**Drosophila melanogaster CG10289 – Fiery mountain, isoform B [M9PEB1]**

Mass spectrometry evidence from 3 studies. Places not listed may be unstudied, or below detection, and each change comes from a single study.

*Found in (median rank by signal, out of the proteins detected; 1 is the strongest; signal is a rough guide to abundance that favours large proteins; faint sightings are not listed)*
• S2R+ cells; rank 550 of 4200 (1 study)
• midgut; rank 1200 of 2400 (1 study)
• whole body; rank 1400 of 3100 (1 study)